Mus musculus Arnt (Aryl hydrocarbon receptor nuclear translocator)

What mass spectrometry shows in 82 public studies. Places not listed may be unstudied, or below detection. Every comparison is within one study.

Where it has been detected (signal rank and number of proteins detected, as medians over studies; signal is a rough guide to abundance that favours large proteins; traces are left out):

- CGR8 cells [no. 2000 of 6000 (1 study)]
- induced regulatory T cells [no. 2000 of 3800 (1 study)]
- ovary [no. 3100 of 7900 (1 study)]
- ML-1 cells [no. 3000 of 7000 (1 study)]
- E0771 cells [no. 3100 of 6000 (1 study)]
- RAW264.7 cells [no. 2900 of 4900 (1 study)]
- NIH-3T3 cells [no. 3300 of 6200 (2 studies, 2300 to 4400)]
- activated CD4+ T cells [no. 3000 of 4800 (1 study)]
- Th2 cells [no. 3700 of 7200 (2 studies, 2800 to 4600)]
- embryonic stem cells [no. 3400 of 6100 (11 studies, middle half 3300 to 3800)]
- diaphragm [no. 3500 of 6100 (1 study)]
- Hepa 1-6 cells [no. 3000 of 4500 (1 study)]
- visceral adipose tissue [no. 4200 of 8700 (1 study)]
- naive CD4+ T cells [no. 3100 of 4500 (1 study)]
- microglia [no. 3800 of 7000 (3 studies, 3800 to 4300)]
- embryonic fibroblasts [no. 3700 of 6500 (7 studies, 1900 to 5700)]
- subcutaneous adipose tissue [no. 4300 of 8700 (1 study)]
- spermatocytes [no. 3900 of 7000 (1 study)]
- MutuDC cells [no. 3800 of 6400 (1 study)]
- CD8+ T cells [no. 4100 of 7300 (2 studies, 4000 to 4200)]
- T cells [no. 4100 of 7400 (1 study)]
- immortalized macrophages [no. 3400 of 4900 (1 study)]
- liver [no. 3700 of 5900 (2 studies, 2900 to 4500)]
- CD4+ T cells [no. 4200 of 7400 (2 studies, 3400 to 5000)]
- brown adipose tissue [no. 4400 of 7900 (1 study)]
- B cells [no. 4300 of 7500 (1 study)]
- blood progenitor cells [no. 4600 of 8300 (1 study)]
- lymph node T cells [no. 4300 of 7000 (1 study)]
- gastruloids [no. 3800 of 5500 (1 study)]
- pluripotent stem cells [no. 4400 of 7000 (1 study)]
- embryo head [no. 4700 of 7400 (1 study)]
- spermatogonia [no. 4700 of 7300 (1 study)]
- B16-F10 cells [no. 4800 of 7400 (1 study)]
- BV-2 cells [no. 4700 of 7100 (2 studies, 3900 to 5500)]
- bone marrow-derived macrophages [no. 5000 of 8000 (2 studies, 4700 to 5400)]
- lung [no. 4900 of 7400 (2 studies, 4000 to 5800)]
- glomeruli [no. 5800 of 9700 (1 study)]
- colon epithelial cells [no. 5200 of 7700 (1 study)]
- podocytes [no. 5200 of 7400 (1 study)]
- retina [no. 5200 of 7500 (2 studies, 5000 to 5400)]
- spleen [no. 5500 of 8300 (3 studies, 5000 to 5700)]
- MIN6 cells [no. 5600 of 8300 (1 study)]
- IMG microglial cells [no. 5500 of 8100 (1 study)]
- somites [no. 5500 of 7800 (1 study)]
- hepatoma cells [no. 5800 of 8600 (1 study)]
- spinal cord macrophages [no. 5800 of 8400 (1 study)]
- kidney glomerulus [no. 5900 of 8800 (1 study)]

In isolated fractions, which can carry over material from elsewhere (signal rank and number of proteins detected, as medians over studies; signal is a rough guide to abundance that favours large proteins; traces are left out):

- embryonic stem cells, chromatin [no. 2200 of 7900 (1 study)]

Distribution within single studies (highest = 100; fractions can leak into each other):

- microglia 100, BV-2 cells 30, cultured microglia 5
- fractions of neural stem cells: nucleus 100, whole 69, cytosol 42

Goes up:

- B cells purified from lymph nodes of adult C57BL/6 mice; anti-CD40 + IL-4 (40 h) vs naive: 1.7x (n=3)
- B cells purified from lymph nodes of adult C57BL/6 mice; anti-IgM + anti-CD40 (40 h) vs naive: 2.2x (n=3)
- B cells purified from lymph nodes of adult C57BL/6 mice; anti-IgM + anti-CD40 + IL-4 (40 h) vs naive: 2.3x (n=3)
- B cells purified from lymph nodes of adult C57BL/6 mice; anti-IgM + IL-4 (40 h) vs naive: 2.3x (n=3)
- EpCAM+ colonic epithelial cells sorted from distal colon of C57BL/6 mice; wild-type C. rodentium-attached cells (6 dpi) vs uninfected: 1.9x (n=3)
- EpCAM+ colonic epithelial cells sorted from distal colon of C57BL/6 mice; CRM12 C. rodentium-attached cells (6 dpi) vs uninfected: 1.7x (n=3)
- allograft tumors of mouse melanoma cells grown in C57BL/6 mice; Ndufs4 knockout vs non-targeting control: 1.4x (n=4)
- sorted male germ cells from mouse testis; early pachytene vs zygotene spermatocytes: 1.5x (n=3)

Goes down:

- primary B cells from mouse lymph nodes, activated in culture; rapamycin vs no rapamycin, both with anti-IgM + anti-CD40 + IL-4: 2.3x (n=3)
- primary B cells from mouse lymph nodes; activated vs naive: 1.6x (n=3)
- decellularized extracellular matrix of colon from mice; DSS colitis day 80 vs healthy: 3.7x (n=5)
- mouse embryonic fibroblasts and early iPSC colonies during reprogramming with Yamanaka factors; CYLD-deficient vs wild-type, day 3 of reprogramming: 1.7x (n=3)
- mouse embryonic fibroblasts and early iPSC colonies during reprogramming with Yamanaka factors; CYLD-deficient vs wild-type, day 4 of reprogramming: quantified only in WT day 4 (n=3)
- mouse embryonic fibroblasts and early iPSC colonies during reprogramming with Yamanaka factors; day 3 vs day 0 of reprogramming, CYLD-deficient: 2.1x (n=3)
- mouse embryonic stem cell-derived gastruloids; 72 h vs 0 h: 1.6x (n=3)
- mouse embryonic stem cell-derived gastruloids; 96 h vs 0 h: 1.9x (n=3)
- mouse embryonic stem cell-derived gastruloids; 120 h vs 0 h: 1.5x (n=3)
- mouse Hepa1-6 hepatoma cells; 6-AN/Cys@ZIF-8 (24 h) vs untreated: 2.3x (n=4)
- kidney of C57BL/6J mice; 4 weeks vs 1 week of age: 2x (n=10)
- cultured primary mouse mast cells; IgE and IL-33 vs untreated: 1.9x (n=4)
- cultured primary mouse mast cells; IL-4 and IL-33 vs untreated: 2.2x (n=4)
- cultured primary mouse mast cells; IgE, IL-4 and IL-33 vs untreated: 2.6x (n=4)
- sorted male germ cells from mouse testis; zygotene vs leptotene spermatocytes: 2.6x (n=3)
- sorted male germ cells from mouse testis; early diplotene vs late pachytene spermatocytes: quantified only in Late pachytene (n=3)

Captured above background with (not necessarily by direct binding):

- anti-HA pull-downs from mouse B3 pre-B cells; HA-IKZF1 wild-type pull-down vs control cells pull-down: quantified only in IKZF1 wild type (n=3)
- biotin-phenol proximity-labeled streptavidin pull-downs from AAV-infected primary mouse cortical neurons; APEX2-CDK3 proximity labeling vs control AAV: quantified only in APEX2-CDK3 (n=3)
- streptavidin pull-downs from mouse embryonic stem cells expressing a p300 proximity-labelling fusion; biotin-labelled p300 proximity pull-down vs no-biotin control: quantified only in Plus biotin (n=6)
- streptavidin pull-downs from mouse gastruloids expressing a p300 proximity-labelling fusion; biotin-labelled p300 proximity pull-down vs no-biotin control: quantified only in Plus biotin (n=3)
- anti-FLAG pull-downs from hippocampal nuclear extracts of kainic acid-injected 6-week-old mice; NPAS4-FLAG-HA pull-down vs wild-type control pull-down: quantified only in NPAS4 bait (n=3)

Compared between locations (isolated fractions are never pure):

- mouse neural stem cells; nucleus vs cytosol: 2.2x higher (n=4)

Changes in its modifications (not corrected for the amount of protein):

- S77 phosphorylation (P53762): mouse Ba/F3 pro-B cells expressing JAK2; JAK2 V617F vs wild-type JAK2, both untreated: quantified only in WT untreated (n=4)
- S77 phosphorylation (P53762): mouse Ba/F3 pro-B cells expressing JAK2; EPO vs untreated, wild-type JAK2: quantified only in WT untreated (n=4)
- S77 phosphorylation (P53762): mouse Ba/F3 pro-B cells expressing JAK2 V617F; Ybx1 shRNA knockdown vs non-targeting shRNA: 1.9x lower (n=4)
- S77 phosphorylation (P53762): Erk1-knockout, Erk2-null mouse embryonic stem cells expressing analogue-sensitive Erk2 Q103A and inducible cRAF-ErT2; 4OHT induction of cRAF-ErT2 (2 h) vs non-induced, both with DMSO: 1.4x lower (n=3)